## Gallus gallus A0A8V0XUB8 (RNA-directed DNA polymerase)

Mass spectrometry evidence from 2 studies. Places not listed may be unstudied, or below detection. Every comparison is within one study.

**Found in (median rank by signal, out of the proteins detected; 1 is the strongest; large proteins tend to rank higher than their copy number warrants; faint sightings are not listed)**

DT40 cells; no. 200 of 4100 (1 study)
brain; no. 3600 of 6300 (1 study)

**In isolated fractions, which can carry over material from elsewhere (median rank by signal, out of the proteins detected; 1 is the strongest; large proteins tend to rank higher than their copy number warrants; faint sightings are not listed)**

DT40 cells, chromatin; no. 800 of 4200 (1 study)